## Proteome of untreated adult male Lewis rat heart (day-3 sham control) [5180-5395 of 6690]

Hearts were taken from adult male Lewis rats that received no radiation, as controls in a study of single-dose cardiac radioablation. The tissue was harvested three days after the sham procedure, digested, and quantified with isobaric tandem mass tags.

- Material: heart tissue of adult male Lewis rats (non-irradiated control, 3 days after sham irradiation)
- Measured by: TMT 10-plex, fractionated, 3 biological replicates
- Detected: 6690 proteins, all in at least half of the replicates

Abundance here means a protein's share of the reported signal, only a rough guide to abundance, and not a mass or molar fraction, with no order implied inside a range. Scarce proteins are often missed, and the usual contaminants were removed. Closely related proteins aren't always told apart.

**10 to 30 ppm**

| gene name | protein name |
| --- | --- |
| Abcd4 | ATP-binding cassette subfamily D member 4 |
| Ace2 | Angiotensin-converting enzyme |
| Angptl2 | Angiopoietin-like 2 |
| Atat1 | Alpha-tubulin N-acetyltransferase 1 |
| Atp11c | Phospholipid-transporting ATPase |
| Bptf | Bromodomain PHD finger transcription factor |
| Ccser2 | Coiled-coil serine-rich protein 2 |
| Cetn3 | Centrin 3 |
| Cnnm4 | Metal transporter CNNM4 |
| Col4a6 | Collagen type IV alpha 6 chain |
| Creld2 | Protein disulfide isomerase Creld2 |
| Ctdnep1 | CTD nuclear envelope phosphatase 1 |
| Ctdsp1 | CTD small phosphatase 1 |
| Ddo | D-aspartate oxidase |
| Ddrgk1 | DDRGK domain-containing 1 |
| Ergic2 | ERGIC and golgi 2 |
| Far1 | Fatty acyl-CoA reductase |
| Ftsj3 | pre-rRNA 2'-O-ribose RNA methyltransferase FTSJ3 |
| Ints11 | Integrator complex subunit 11 |
| Kti12 | Protein KTI12 homolog |
| Maged1 | Melanoma-associated antigen D1 |
| Msto1 | Misato 1, mitochondrial distribution and morphology regulator |
| Mx3 | Interferon-induced GTP-binding protein Mx3 |
| Pgm2l1 | Phosphoglucomutase 2-like 1 |
| Pih1d1 | PIH1 domain-containing protein 1 |
| Ppp4r3a | Protein phosphatase 4, regulatory subunit 3A |
| Psmg1 | Down syndrome critical region homolog 2 (Human) (Predicted), isoform CRA_b |
| Psph | Phosphoserine phosphatase |
| Rac2 | Rac family small GTPase 2 |
| Ripk1 | Receptor (TNFRSF)-interacting serine-threonine kinase 1 (Predicted) |
| Rpia | Ribose 5-phosphate isomerase A |
| Rsf1 | Remodeling and spacing factor 1 |
| Scaf1 | Splicing factor, arginine/serine-rich 19 |
| Scrn1 | Secernin-1 |
| Sepsecs | O-phosphoseryl-tRNA(Sec) selenium transferase |
| Snx14 | Sorting nexin 14 |
| Sp3 | Sp3 transcription factor |
| Spg11 | SPG11, spatacsin vesicle-trafficking-associated |
| Srp72 | Srp72 protein |
| Suds3 | SDS3 homolog, SIN3A corepressor complex component |
| Sugp1 | SURP and G-patch domain-containing protein 1 |
| Thoc6 | THO complex subunit 6 homolog |
| Timm22 | Mitochondrial import inner membrane translocase subunit Tim22 |
| Tmem106b | Transmembrane protein 106B |
| Trnau1ap | tRNA selenocysteine 1-associated protein 1 |
| Ttc27 | RCG61872, isoform CRA_c |
| Ttc4 | Tetratricopeptide repeat domain 4 |
| Xpot | Exportin for tRNA |
| Zdhhc20 | Palmitoyltransferase |
| Zng1 | Zinc-regulated GTPase metalloprotein activator 1 |

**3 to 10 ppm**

| gene | name |
| --- | --- |
| A0A096MJ98 | Uncharacterized protein |
| A0A0G2K613 | Uncharacterized protein |
| A2m | Alpha-2-macroglobulin |
| Agpat2 | 1-acyl-sn-glycerol-3-phosphate acyltransferase |
| Aig1 | Aig1 protein |
| Alg10b | Dol-P-Glc:Glc(2)Man(9)GlcNAc(2)-PP-Dol alpha-1,2-glucosyltransferase |
| Alg9 | Mannosyltransferase |
| Alkbh1 | AlkB homolog 1, histone H2A dioxygenase |
| Anapc4 | Anaphase promoting complex subunit 4, isoform CRA_a |
| Angptl3 | Angiopoietin-like 3 |
| Ankrd28 | Ankyrin repeat domain 28 |
| Arfrp1 | ADP-ribosylation factor-related protein 1 |
| Arl2bp | ADP-ribosylation factor-like protein 2-binding protein |
| Art1 | NAD(P)(+)--arginine ADP-ribosyltransferase |
| Bet1 | BET1 homolog |
| Bin2 | Bridging integrator 2 |
| Birc2 | Inhibitor of apoptosis protein 2 |
| Bloc1s2 | Biogenesis of lysosome-related organelles complex-1 subunit 2 |
| Bmp2k | BMP-2 inducible kinase |
| C17h5orf24 | Similar to human chromosome 5 open reading frame 24 |
| Caprin2 | Cytoplasmic activation/proliferation-associated protein 2 |
| Ccdc85a | Coiled-coil domain-containing protein 85A-like |
| Cdc27 | Cell division cycle protein 27 homolog |
| Cdh11 | Cadherin 11 |
| Cenpc | Centromere protein C |
| Cep43 | Centrosomal protein 43 |
| Clcn7 | H(+)/Cl(-) exchange transporter 7 |
| Cmklr1 | Chemerin-like receptor 1 |
| Cox10 | Protoheme IX farnesyltransferase, mitochondrial |
| Csdc2 | Cold shock domain-containing protein C2 |
| Ctnnal1 | Catenin (Cadherin associated protein), alpha-like 1 (Predicted) |
| Cyp4f5 | Cytochrome P450 4F5 |
| D3ZS15 | Uncharacterized protein |
| Dapk2 | Death-associated protein kinase 2 |
| Dcp1a | Decapping mRNA 1A |
| Dhx38 | DEAH-box helicase 38 |
| Dnajc21 | DnaJ heat shock protein family (Hsp40) member C21 |
| Dnal4 | Dynein light chain |
| Dnase1l1 | Deoxyribonuclease-1-like 1 |
| Dpep2 | Dipeptidase 2 |
| Dph5 | DPH5 homolog (S. cerevisiae) |
| Eapp | E2F-associated phosphoprotein |
| Efemp2 | EGF-containing fibulin extracellular matrix protein 2 |
| Elp5 | Elongator complex protein 5 |
| Epx | Eosinophil peroxidase |
| Esrra | Steroid hormone receptor ERR1 |
| Fam174a | Membrane protein FAM174A |
| Fgf13 | Fibroblast growth factor |
| Fhip1b | FHF complex subunit HOOK-interacting protein 1B |
| Frmd4a | FERM domain containing 4A |
| Galnt18 | Polypeptide N-acetylgalactosaminyltransferase |
| Gbp5 | Guanylate-binding protein 5 |
| Gdap2 | Ganglioside-induced differentiation-associated-protein 2 |
| Gpihbp1 | Glycosylphosphatidylinositol-anchored high density lipoprotein-binding protein 1 |
| Gypc | Glycophorin-C |
| Hic1 | HIC ZBTB transcriptional repressor 1 |
| Hirip3 | HIRA interacting protein 3 |
| Hps5 | Serum amyloid A4 |
| Htatip2 | HIV-1 Tat interactive protein 2 |
| Htra1 | Serine protease HTRA1 |
| Ifih1 | Ifih1 protein |
| Impdh1 | Inosine-5'-monophosphate dehydrogenase 1 |
| Ints12 | Integrator complex subunit 12 |
| Itgb4 | Integrin beta |
| Jpt1 | HN1 |
| Lipt2 | Putative lipoyltransferase 2, mitochondrial |
| Llgl1 | Lethal(2) giant larvae protein homolog 1 |
| Lsp1 | Lymphocyte specific 1, isoform CRA_a |
| Ltbp3 | Latent-transforming growth factor beta-binding protein 3 |
| Mad2l2 | Mitotic spindle assembly checkpoint protein MAD2B |
| Masp1 | Mannan-binding lectin serine protease 1 |
| Mbd3 | Mbd3 protein |
| Mef2d | Myocyte enhancer factor 2D |
| Meox2 | Homeobox protein MOX-2 |
| Mfsd10 | Major facilitator superfamily domain-containing 10 |
| MGC95210 | Hypothetical LOC287798 |
| Mier1 | Mier1 protein |
| Mitf | Microphthalmia-associated transcription factor |
| Mphosph10 | U3 small nucleolar ribonucleoprotein protein MPP10 |
| Mrto4 | Ribosome assembly factor mrt4 |
| Myo9a | Unconventional myosin-IXa |
| Nmt2 | Glycylpeptide N-tetradecanoyltransferase |
| Nuak1 | NUAK family kinase 1 |
| Nudt7 | Nudix hydrolase 7 |
| Ocrl | Inositol polyphosphate 5-phosphatase OCRL-1 |
| Pafah1b3 | Platelet-activating factor acetylhydrolase IB subunit alpha1 |
| Pals1 | Protein PALS1 |
| Papola | Poly (A) polymerase alpha |
| Pcbp4 | Poly(rC)-binding protein 4 |
| Pcif1 | PDX1 C-terminal-inhibiting factor 1 |
| Pex10 | Peroxisomal biogenesis factor 10 |
| Pex7 | Peroxisomal biogenesis factor 7 |
| Pgghg | Protein-glucosylgalactosylhydroxylysine glucosidase |
| Pibf1 | Progesterone immunomodulatory-binding factor 1 |
| Pikfyve | Phosphoinositide kinase, FYVE-type zinc finger-containing |
| Plcl2 | Phosphoinositide phospholipase C |
| Pld3 | 5'-3' exonuclease PLD3 |
| Plekhg1 | Pleckstrin homology and RhoGEF domain-containing G1 |
| Plxna4 | Plexin A4 |
| Ppp1r8 | Protein phosphatase 1, regulatory (Inhibitor) subunit 8 |
| Ppp2r2d | Serine/threonine-protein phosphatase 2A 55 kDa regulatory subunit B |
| Pqbp1 | Polyglutamine-binding protein 1 |
| Prcc | Papillary renal cell carcinoma (Translocation-associated) (Predicted) |
| Prorsd1 | Prolyl-tRNA synthetase-associated domain-containing 1 |
| Prtfdc1 | Hypoxanthine phosphoribosyltransferase |
| Pstpip2 | Proline-serine-threonine phosphatase-interacting protein 2 |
| Ptrhd1 | Peptidyl-tRNA hydrolase domain-containing 1 |
| Pvr | Tumor-associated glycoprotein E4 |
| Pxdc1 | PX domain-containing protein 1 |
| Pyroxd1 | Pyridine nucleotide-disulfide oxidoreductase domain-containing protein 1 |
| Rap2b | Ras-related protein Rap-2b |
| Rbm12 | RCG37481, isoform CRA_a |
| Rfc1 | Replication factor C subunit 1 |
| RGD1305350 | Similar to RIKEN cDNA 2510039O18 |
| Ric1 | RIC1 homolog, RAB6A GEF complex partner 1 |
| Rtf1 | Rtf1, Paf1/RNA polymerase II complex component, homolog (S. cerevisiae) |
| Sdc3 | Syndecan |
| Sfswap | Splicing factor, suppressor of white-apricot homolog |
| Sh2d3c | SH2 domain containing 3C (Predicted) |
| Sh3gl2 | Endophilin-A1 |
| Sh3pxd2b | SH3 and PX domains 2B |
| Siglec1 | Sialic acid-binding Ig-like lectin 1 |
| Sirt4 | NAD-dependent protein lipoamidase sirtuin-4, mitochondrial |
| Slc22a3 | Solute carrier family 22 member 3 |
| Slc25a45 | RCG47981, isoform CRA_a |
| Slc30a5 | Solute carrier family 30 (Zinc transporter), member 5 (Predicted) |
| Slc35f6 | Solute carrier family 35 member F6 |
| Slc38a2 | Sodium-coupled neutral amino acid symporter 2 |
| Slc43a1 | Solute carrier family 43 member 1 |
| Slu7 | Pre-mRNA-splicing factor SLU7 |
| Smg9 | Nonsense-mediated mRNA decay factor SMG9 |
| Snapin | SNARE-associated protein Snapin |
| Snx29 | Sorting nexin 29 |
| Snx33 | Sorting nexin |
| Stk25 | Serine/threonine kinase 25 |
| Syf2 | Pre-mRNA-splicing factor SYF2 |
| Syngr1 | Synaptogyrin-1 |
| Tbc1d24 | TBC1 domain family, member 24 |
| Tdrkh | RCG51933, isoform CRA_b |
| Tex10 | Testis expressed gene 10 (Predicted) |
| Tex9 | RCG56676, isoform CRA_b |
| Tie1 | Tie1 protein |
| Tmem101 | Tmem101 protein |
| Tmem47 | Similar to transmembrane 4 superfamily member 10 (Predicted) |
| Tnfaip1 | BTB/POZ domain-containing adapter for CUL3-mediated RhoA degradation protein 2 |
| Trmt1l | tRNA (guanine(27)-N(2))-dimethyltransferase |
| Tsc22d1 | TSC22 domain family protein 1 |
| Tsc22d3 | TSC22 domain family protein 3 |
| Ttyh3 | Protein tweety homolog |
| Tubb6 | Tubulin beta chain |
| Tubgcp6 | Tubulin, gamma complex-associated protein 6 |
| Tut4 | Zinc finger CCHC-type containing 11 |
| Tyw3 | tRNA-yW synthesizing protein 3 homolog |
| Tyw5 | tRNA-yW synthesizing protein 5 |
| Ubac2 | Phosphoglycerate dehydrogenase like 1 |
| Ube2j2 | Similar to Ubc6p homolog, isoform CRA_b |
| Ube3b | Ubiquitin protein ligase E3B |
| Ubtd1 | Ubiquitin domain-containing protein 1 |
| Vps72 | Vacuolar protein sorting 72 (Yeast) (Predicted) |
| Washc3 | RCG48807, isoform CRA_a |
| Wdfy3 | WD repeat and FYVE domain-containing 3 |
| Wdr36 | WD repeat domain 36 |
| Yod1 | Ubiquitin thioesterase OTU1 |
| Zc3hc1 | Zc3hc1 protein |
| Zfp37-ps1 | Zinc finger protein 37, pseudogene 1 |
| Znf24 | Zinc finger protein 24 |